**MSMEG_5216 – Glyoxalase family protein, Mycolicibacterium smegmatis**

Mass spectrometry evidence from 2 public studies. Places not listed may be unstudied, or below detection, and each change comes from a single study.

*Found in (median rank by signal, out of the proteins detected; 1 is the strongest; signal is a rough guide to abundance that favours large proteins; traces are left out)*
- cultured cells | rank 1900 of 3800 (2 studies, 1200 to 2500)

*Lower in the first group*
- Mycolicibacterium smegmatis MC2 155 cultures grown in 7H9 medium; heat shock 45 °C for 3 h vs 37 °C, wild type: 3× (n=3)
- ribosomes purified by sucrose cushion from Mycolicibacterium smegmatis mc2155 cultured in Sauton's medium without zinc supplementation; ΔaltRP deletion vs ΔaltRP complemented with the altRP operon, zinc-limited: quantified only in complemented (n=5)